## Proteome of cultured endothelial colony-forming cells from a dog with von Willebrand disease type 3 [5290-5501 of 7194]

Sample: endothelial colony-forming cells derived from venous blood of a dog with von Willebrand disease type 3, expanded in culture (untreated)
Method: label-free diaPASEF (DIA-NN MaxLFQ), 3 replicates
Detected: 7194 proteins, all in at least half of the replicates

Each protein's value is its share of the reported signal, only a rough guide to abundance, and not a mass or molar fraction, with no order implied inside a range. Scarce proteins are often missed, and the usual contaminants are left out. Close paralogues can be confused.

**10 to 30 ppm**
A0A8C0N4A2 (Serine/threonine-protein kinase CHK1)
A0A8C0P1Y9 (Cytochrome c domain-containing protein)
A0A8C0S8X9 (Solute carrier family 29 member 1 (Augustine blood group))
ABHD2 (Monoacylglycerol lipase ABHD2) [A0A8C0PRF3]
ACBD6 (Acyl-CoA-binding domain-containing protein 6) [A0A8C0M3N0]
ACD (ACD shelterin complex subunit and telomerase recruitment factor) [A0A8I3N1T4]
ACOT8 (Acyl-coenzyme A thioesterase 8) [A0A8C0NJY5]
ADGRL2 (Adhesion G protein-coupled receptor L2) [A0A8C0MZ05]
AGL (Glycogen debranching enzyme) [A0A8C0NVS9]
ANAPC1 (Anaphase-promoting complex subunit 1) [A0A8C0NPJ3]
ANAPC7 (Anaphase-promoting complex subunit 7) [A0A8C0T6K5]
ANKRD10 (Ankyrin repeat domain 10) [A0A8C0PKT7]
AP3S2 (Adaptor related protein complex 3 subunit sigma 2) [A0A8C0LZK8]
APBB1IP (Amyloid beta A4 precursor protein-binding family B member 1-interacting protein) [A0A8C0NCW0]
ARHGAP10 (Rho GTPase-activating protein 10) [A0A8C0NET9]
ARHGAP5 (Rho GTPase-activating protein 5) [A0A8C0SK80]
ARL6 (ADP-ribosylation factor-like protein 6) [A0A8C0TAQ1]
ARSK (Arylsulfatase K) [A0A8C0N3H7]
ASF1A (Anti-silencing function 1A histone chaperone) [A0A8C0RXM1]
ASRGL1 (Isoaspartyl peptidase/L-asparaginase) [A0A8I3ND47]
ATF7 (Cyclic AMP-dependent transcription factor ATF-7) [A0A8I3P2G2]
ATRN (Attractin) [A0A8C0RSH0]
B4GALT7 (Beta-1,4-galactosyltransferase) [A0A8C0ME40]
BACE2 (Beta-secretase 2) [A0A8C0P8P8]
BCS1L (Mitochondrial chaperone BCS1) [A0A8C0MGE4]
BIRC2 (Baculoviral IAP repeat containing 2) [A0A8C0NP53]
BLOC1S3 (Biogenesis of lysosome-related organelles complex 1 subunit 3) [A0A8C0S7V8]
BOLA1 (BolA-like protein 1) [A0A8I3NB94]
BSDC1 (BSD domain containing 1) [A0A8C0NXD3]
BST2 (Bone marrow stromal antigen 2) [A0A8I3PUF0]
BTBD9 (BTB/POZ domain-containing protein 9) [A0A8C0MUX2]
C11H5orf15 (Chromosome 11 C5orf15 homolog) [A0A8C0N687]
C12H6orf47 (Chromosome 6 open reading frame 47) [A0A8I3NHJ2]
C9H9orf78 (Chromosome 9 C9orf78 homolog) [A0A8I3PEF5]
CDR2 (Cerebellar deration related protein 2) [A0A8C0RXI0]
CELSR3 (Cadherin EGF LAG seven-pass G-type receptor 3) [A0A8C0NTC3]
CGREF1 (Cell growth regulator with EF hand domain protein 1) [A0A8C0MK28]
CLCN7 (Chloride channel protein) [A0A8I3S554]
CLDND1 (Claudin domain-containing protein 1) [A0A8I3NZL8]
CNOT4 (CCR4-NOT transcription complex subunit 4) [A0A8C0SZ60]
COX20 (Cytochrome c oxidase assembly protein COX20, mitochondrial) [A0A8C0NXI6]
CRTC2 (CREB regulated transcription coactivator 2) [A0A8I3NQ79]
CSF1 (Macrophage colony-stimulating factor 1) [A0A8I3MIU4]
CSNK1G1 (non-specific serine/threonine protein kinase) [A0A8C0NRC3]
CTH (Cystathionine gamma-lyase) [A0A8P0NLH3]
CTSH (Pro-cathepsin H) [A0A8C0MG33]
CX3CR1 (C-X3-C motif chemokine receptor 1) [A0A8C0N6S9]
CYHR1 (Zinc finger TRAF-type-containing protein 1) [A0A8C0ME70]
CYP7B1 (25/26-hydroxycholesterol 7alpha-hydroxylase) [A0A8C0NFX8]
DCP2 (m7GpppN-mRNA hydrolase) [A0A8C0LQA5]
DENND4B (DENN domain containing 4B) [A0A8I3P340]
DGKZ (Diacylglycerol kinase) [A0A8C0T672]
DHX32 (Putative pre-mRNA-splicing factor ATP-dependent RNA helicase DHX32) [A0A8I3QCA0]
DNTTIP1 (Deoxynucleotidyltransferase terminal-interacting protein 1) [A0A8C0NUV7]
DPY19L1 (Dpy-19 like C-mannosyltransferase 1) [A0A8I3PYR9]
DVL3 (Dishevelled segment polarity protein 3) [A0A8C0TMQ9]
EED (Polycomb protein EED) [A0A8C0Z482]
EFNB1 (Ephrin-B1) [A0A8C0RQM2]
EIF1AD (Probable RNA-binding protein EIF1AD) [A0A8C0NT14]
ENDOG (Endonuclease G, mitochondrial) [A0A8I3PSG8]
ENO2 (phosphopyruvate hydratase) [A0A8C0RQK5]
ENTPD6 (Ectonucleoside triphosphate diphosphohydrolase 5) [A0A8I3PYT2]
FAM193A (Family with sequence similarity 193 member A) [A0A8C0LRS8]
FAM210A (Protein FAM210A) [A0A8C0M4A6]
FBXL12 (F-box/LRR-repeat protein 12) [A0A8C0PHW4]
FCF1 (rRNA-processing protein FCF1 homolog) [A0A8C0NZY3]
FKBP14 (Secernin 1) [A0A8I3S3K4]
FURIN (Furin) [A0A8C0PZA7]
FYN (Tyrosine-protein kinase) [A0A8C0S435]
GALNT15 (Polypeptide N-acetylgalactosaminyltransferase) [A0A8C0PT53]
GAMT (Guanidinoacetate N-methyltransferase) [A0A8C0QH28]
GDAP2 (Ganglioside induced differentiation associated protein 2) [A0A8C0MFV2]
GLB1L (Galactosidase beta 1 like) [A0A8C0RH93]
GLRX2 (Glutaredoxin-2, mitochondrial) [A0A8I3PJB8]
GOLPH3L (Golgi phosphoprotein 3 like) [A0A8C0S9G5]
GPR153 (Protein-S-isoprenylcysteine O-methyltransferase) [A0A8C0MIF5]
GTF2E1 (General transcription factor IIE subunit 1) [A0A8C0T8L9]
HDAC4 (Histone deacetylase) [A0A8I3Q401]
HPF1 (Histone PARylation factor 1) [A0A8C0T9D1]
HSDL1 (Inactive hydroxysteroid dehydrogenase-like protein 1) [A0A8C0SUN8]
HSF4 (Nucleolar protein 3) [A0A8C0Z157]
IFRD1 (Interferon-related developmental regulator 1) [A0A8C0MF24]
IFT43 (Intraflagellar transport 43) [A0A8C0NE90]
INPP5B (phosphoinositide 5-phosphatase) [A0A8C0RXY5]
INSR (Tyrosine-protein kinase receptor) [A0A8C0P8Z2]
INTS2 (Integrator complex subunit 2) [A0A8C0PMG5]
INTS9 (Integrator complex subunit 9) [A0A8C0PFI9]
IPO13 (Importin-13) [A0A8C0NC47]
IRF2 (Interferon regulatory factor) [A0A8C0NH22]
IRF2BP1 (Interferon regulatory factor 2 binding protein 1) [A0A8C0QH95]
JMJD1C (Probable JmjC domain-containing histone demethylation protein 2C) [A0A8C0PSK3]
KIF16B (Kinesin family member 16B) [A0A8I3P0K9]
KLHL4 (Kelch like family member 4) [A0A8I3PWJ4]
KRI1 (Protein KRI1 homolog) [A0A8C0NRS1]
LDB2 (LIM domain binding 2) [A0A8C0M874]
LENG8 (Leukocyte receptor cluster member 8) [A0A8I3RQH4]
LETMD1 (LETM1 domain containing 1) [A0A8C0TAE9]
LIX1L (Limb and CNS expressed 1 like) [A0A8C0QMA3]
LOC102154580 (ORM1-like protein) [A0A8C0N705]
LOC119873342 (alpha-1,2-Mannosidase) [A0A8C0YX74]
LOC478038 (Protocadherin gamma subfamily C, 5) [A0A8C0Q0C0]
LOC490917 (Rho GTPase activating protein 27) [A0A8P0NT47]
LY96 (Lymphocyte antigen 96) [A0A8C0SZX2]
MAMLD1 (Mastermind like domain containing 1) [A0A8C0SUX4]
MAN1A2 (alpha-1,2-Mannosidase) [A0A8C0SGP1]
MANSC1 (MANSC domain containing 1) [A0A8I3PM31]
MARCHF6 (E3 ubiquitin-protein ligase MARCHF6) [A0A8I3PFG4]
MBD3 (Methyl-CpG binding domain protein 3) [A0A8C0Q665]
MEAK7 (MTOR-associated protein MEAK7) [A0A8P0NKZ6]
MED17 (Mediator of RNA polymerase II transcription subunit 17) [A0A8C0T1P3]
MED20 (Mediator of RNA polymerase II transcription subunit 20) [A0A8C0MMY1]
MED7 (Mediator of RNA polymerase II transcription subunit 7) [A0A8C0RGW9]
MIOS (GATOR2 complex protein MIOS) [A0A8C0STQ1]
MIS12 (Protein MIS12 homolog) [A0A8C0PMF0]
MRAS (Muscle RAS onco homolog) [A0A8C0NCH7]
MRPL41 (Mitochondrial ribosomal protein L41) [A0A8C0MD63]
MRPL54 (Large ribosomal subunit protein mL54) [A0A8C0M9D7]
MRPL57 (Mitochondrial ribosomal protein L57) [A0A8C0TQL7]
NAPRT (Nicotinate phosphoribosyltransferase) [A0A8C0PBL9]
NR2C2 (Nuclear receptor subfamily 2 group C member 2) [A0A8C0T345]
NR3C1 (Glucocorticoid receptor) [A0A8P0T192]
NRADD (Neurotrophin receptor associated death domain) [A0A8I3N4F6]
NSMAF (Protein FAN) [A0A8C0NNT2]
NTMT1 (N-terminal Xaa-Pro-Lys N-methyltransferase 1) [A0A8C0YS23]
NTPCR (Nucleoside-triphosphatase, cancer-related) [A0A8I3MLT8]
PAAF1 (Proteasomal ATPase-associated factor 1) [A0A8C0YYZ8]
PAPSS2 (3'-phosphoadenosine 5'-phosphosulfate synthase 2) [A0A8C0TPU6]
PAXIP1 (PAX-interacting protein 1) [A0A8C0S8X3]
PDZD11 (PDZ domain-containing protein 11) [A0A8C0TND2]
PECR (Peroxisomal trans-2-enoyl-CoA reductase) [A0A8C0RP80]
PEX11A (Peroxisomal biosis factor 11 alpha) [A0A8C0PWT5]
PFKFB3 (6-phosphofructo-2-kinase/fructose-2,6-biphosphatase 3) [A0A8C0M0C4]
PHF23 (PHD finger protein 23) [A0A8C0N325]
PHLDB2 (Pleckstrin homology like domain family B member 2) [A0A8C0TE75]
PIK3CA (Phosphatidylinositol 4,5-bisphosphate 3-kinase catalytic subunit alpha isoform) [A0A5F4C2B1]
PLCL2 (Phosphoinositide phospholipase C) [A0A8P0SBD7]
PLEKHF2 (Pleckstrin homology domain-containing family F member 2) [A0A8C0P0G1]
PLEKHG3 (Pleckstrin homology and RhoGEF domain containing G3) [A0A8C0NW41]
PNPLA2 (Patatin-like phospholipase domain-containing protein 2) [A0A8I3MZB7]
POP4 (Ribonuclease P protein subunit p29) [A0A8I3MEE5]
PRKCE (Protein kinase C epsilon type) [A0A8C0S1A2]
PSMB9 (Proteasome subunit beta) [A0A8C0T7K4]
PTER (N-acetyltaurine hydrolase) [A0A8I3NT12]
PTGES2 (Prostaglandin E synthase 2) [A0A8C0SNP1]
PYM1 (PYM homolog 1, exon junction complex associated factor) [A0A8C0NJ10]
QSOX1 (Sulfhydryl oxidase) [A0A8C0MEN9]
RABAC1 (PRA1 family protein) [A0A8C0M2Z2]
RAP2C (Ras-related protein Rap-2) [A0A8C0TKJ8]
RBM28 (RNA-binding protein 28) [A0A8C0QR80]
RFTN2 (Raftlin family member 2) [A0A8C0RGF4]
RGP1 (RGP1 homolog, RAB6A GEF complex partner 1) [A0A8C0SET6]
RIOK1 (Serine/threonine-protein kinase RIO1) [A0A8C0N603]
RMND5A (Required for meiotic nuclear division 5 homolog A) [A0A8P0SPG1]
RNF123 (E3 ubiquitin-protein ligase RNF123) [A0A8C0NKW8]
RNF170 (E3 ubiquitin-protein ligase RNF170) [A0A8C0PEY5]
RNF7 (RING-box protein 2) [A0A8I3Q4K7]
RPF1 (Ribosome production factor 1) [A0A8C0N9H8]
SCARF1 (Scavenger receptor class F member 1) [A0A8C0NFS3]
SEC11C (Signal peptidase complex catalytic subunit SEC11) [A0A8C0QE40]
SELENOO (Selenoprotein O) [A0A8I3N1B6]
SEMA4F (Semaphorin-4F) [A0A8C0NTE4]
SETX (Probable helicase senataxin) [A0A8I3NZ25]
SIRT1 (protein acetyllysine N-acetyltransferase) [A0A8C0PXS3]
SLC25A19 (Mitochondrial thiamine pyrophosphate carrier) [A0A8C0QCZ7]
SLC35F6 (Solute carrier family 35 member F6) [A0A8C0QCB4]
SMAD5 (Mothers against decapentaplegic homolog) [A0A8C0MNB8]
SMARCD1 (SWI/SNF related BAF chromatin remodeling complex subunit D1) [A0A8C0RTL9]
SMC5 (Structural maintenance of chromosomes protein 5) [A0A8I3MBB8]
SNAP91 (Clathrin coat assembly protein AP180) [A0A8C0M7X9]
SNX15 (Sorting nexin-15) [A0A8I3PTZ5]
SPNS1 (Protein spinster homolog 1) [A0A8C0PHA9]
SPRYD7 (SPRY domain-containing protein 7) [A0A8I3S617]
SRPK2 (SRSF protein kinase 2) [A0A8C0NPQ1]
STBD1 (Starch-binding domain-containing protein 1) [A0A8C0TQV1]
STK39 (non-specific serine/threonine protein kinase) [A0A8P0PBX7]
SYVN1 (E3 ubiquitin-protein ligase synoviolin) [A0A8C0MVI2]
TAF6 (Transcription initiation factor TFIID subunit 6) [A0A8C0SU21]
TAF6L (TAF6-like RNA polymerase II p300/CBP-associated factor-associated factor 65 kDa subunit 6L) [A0A8C0MJK9]
TCF4 (Transcription factor 4) [A0A8C0YUA8]
TECPR2 (Tectonin beta-propeller repeat containing 2) [A0A8C0M058]
TENT2 (Poly(A) RNA polymerase GLD2) [A0A8C0NGV1]
TK1 (Thymidine kinase) [A0A8C0NFL6]
TMED8 (Transmembrane p24 trafficking protein family member 8) [A0A8C0MFQ8]
TMEM131 (Transmembrane protein 131) [A0A8C0SYG1]
TMEM209 (Transmembrane protein 209) [A0A8C0P5U0]
TMEM231 (Transmembrane protein 231) [A0A8I3PGA8]
TMEM242 (Transmembrane protein 242) [A0A8C0T4M0]
TMEM259 (Transmembrane protein 259) [A0A8C0NVZ2]
TNFAIP1 (BTB/POZ domain-containing adapter for CUL3-mediated RhoA degradation protein 2) [A0A8C0T9F1]
TPRG1L (Tumor protein p63 regulated 1 like) [A0A8I3PC46]
TPRN (Anaphase-promoting complex subunit 2) [A0A8C0MAY9]
TRAPPC10 (Trafficking protein particle complex subunit 10) [A0A8C0PHD2]
TRAPPC2L (Trafficking protein particle complex subunit 2-like protein) [A0A8P0SQF8]
TRIP4 (Thyroid hormone receptor interactor 4) [A0A8C0NUF0]
TSPAN6 (Tetraspanin) [A0A8C0NB88]
TST (Sulfurtransferase) [A0A8C0YV27]
TXNDC11 (Thioredoxin domain containing 11) [A0A8C0MXV9]
UBE2A (E2 ubiquitin-conjugating enzyme) [A0A8I3PAG6]
UBE3B (Ubiquitin-protein ligase E3B) [A0A8I3PL30]
UBP1 (Upstream-binding protein 1) [A0A8I3PK54]
UQCC1 (Ubiquinol-cytochrome c reductase complex assembly factor 1) [A0A8C0QEE5]
USF2 (Upstream stimulatory factor 2) [A0A8C0M164]
VEZF1 (Vascular endothelial zinc finger 1) [A0A8C0MXZ7]
WIPF2 (WAS/WASL interacting protein family member 2) [A0A8C0RUJ3]
YIF1A (Protein YIF1) [A0A8C0SJI2]
ZEB1 (Zinc finger E-box-binding homeobox 1) [A0A8C0PQE8]
ZFAND2B (Zinc finger AN1-type containing 2B) [A0A8C0TQ23]
ZFC3H1 (Zinc finger C3H1-type containing) [A0A8C0SBM4]
ZNF280D (Zinc finger protein 280D) [A0A8P0NRC6]
ZNF384 (Zinc finger protein 384) [A0A8I3QFZ0]
ZNF687 (Zinc finger protein 687) [A0A8C0MLL2]
ZNRF2 (E3 ubiquitin-protein ligase ZNRF2) [A0A8I3S3X6]